== alpha-1-syntrophin (XP_003359993.1) in Sus scrofa ==

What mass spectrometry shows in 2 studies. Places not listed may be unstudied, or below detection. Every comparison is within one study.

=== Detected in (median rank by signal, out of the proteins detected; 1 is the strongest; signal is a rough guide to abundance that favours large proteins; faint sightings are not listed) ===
  skeletal muscle (thigh)	rank 640 of 1700 (1 study)
  skeletal muscle (upper arm)	rank 620 of 1600 (1 study)
  heart	rank 710 of 1300 (2 studies, 600 to 820)
  skeletal muscle	rank 1000 of 1800 (2 studies, 730 to 1300)

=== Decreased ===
  DMD exon 52 deletion vs wild type, 4 months old [myocardium of domestic pigs]: 3.2-fold (n=4)
  DMD exon 52 deletion vs wild type, younger than 1 week [skeletal muscle of domestic pigs]: 3.4-fold (n=4)